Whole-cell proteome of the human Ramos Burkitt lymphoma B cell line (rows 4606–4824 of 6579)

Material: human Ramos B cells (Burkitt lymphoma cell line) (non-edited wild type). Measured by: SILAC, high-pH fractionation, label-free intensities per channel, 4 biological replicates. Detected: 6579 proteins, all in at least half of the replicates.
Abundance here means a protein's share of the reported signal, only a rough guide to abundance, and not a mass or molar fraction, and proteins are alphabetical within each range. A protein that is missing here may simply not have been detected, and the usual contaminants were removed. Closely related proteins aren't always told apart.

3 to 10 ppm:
ABCC4; ADPRH; AKAP17A; AKT1; ALG8; ALOX5; ANKRD10; ANKRD52; AP1S2; AP4S1; APOBEC3B; APOL3; ARFRP1; ATAD5; ATP6AP2; ATP6V0C; BAG4; BEND3; BIN3; BUD13; C19orf47.
C1orf52; CABIN1; CARD6; CASP9; CCNB2; CD46; CDC42BPG; CDC42SE2; CDCA2; CDKN2AIPNL; CDKN2C; CEP44; CFAP36; CHD1; CHEK2; CHM; CHTF8; CIAO3; CLASRP; CWC25; CXADR.
CYBA; DCP2; DENND2D; DGUOK; DMAC1; DPH6; DTX3L; DUSP3; EIF2AK4; ELL; ELOF1; ELP5; ERCC4; ESS2; F13A1; FAM241A; FBXO3; FBXO45; FECH; GLCCI1; GPS2.
GSKIP; GSN; HASPIN; HLA-DOA; HLA-DPA1; HPS3; HS1BP3; HUS1; IGHD; ING5; INPP4A; IQCB1; IRF2BPL; KDM3A; KIAA0930; KMT2C; LAMB3; LCLAT1; LETMD1; LIMK2; LIN54.
LLGL1; LRRC8A; LRRFIP2; MADD; MAN1A2; MAP3K7; MAP7D1; MAPKAPK3; MARCHF5; MARF1; MCRS1; MCU; MCUR1; MICU1; MIOS; MLKL; MMAA; MOCS2; MRPL54; MRPS18C; NAA30.
NADK; NADSYN1; NCAPH2; NEPRO; NFIA; NHEJ1; NKTR; NMNAT1; NR2C2AP; NRBF2; NT5DC2; OFD1; OGFOD3; OXNAD1; PAIP2B; PATZ1; PAXIP1; PBX2; PCGF2; PDCL; PDK1.
PFKFB2; PGS1; PHACTR4; PHC2; PHF21A; PHF23; PHKG2; PIGO; PISD; PKN2; PLCH1; POLE2; POLR2M; POU2AF1; PPFIBP1; PPP1R9B; PPTC7; PRKACA; PSD4; PTPN9; PURB.
PWWP2A; PYURF; R3HCC1L; RABAC1; RGS3; RIC1; RIOK2; RMND1; RRAS; RUNX1T1; SELENOS; SENP7; SERGEF; SESN1; SFXN4; SGTB; SLC12A9; SLC30A9; SLC35B2; SLC5A6; SMG5.
SNF8; SNTB1; SPIN1; SPOUT1; STK3; SUMF2; SYNE3; TAF1; TAF10; TAF8; TAOK1; TASOR2; TBC1D25; TCP11L1; THAP11; TIMM10B; TMEM230; TRAF6; TRAPPC9; TRIM27; TRIM5.
TRIT1; TRMT11; TRMT61B; TRNAU1AP; TRPT1; TSC22D1; TSPAN14; TST; TTPAL; TXNDC15; UBAP1; UBE2C; UBE2T; UBL5; UQCR10; USE1; WDR13; WRAP53; XPO6; XXYLT1; ZFAND1.
ZKSCAN8; ZNF22; ZNF346; ZNF428; ZNF516; ZNF574; ZNF706; ZNF768; ZSWIM8.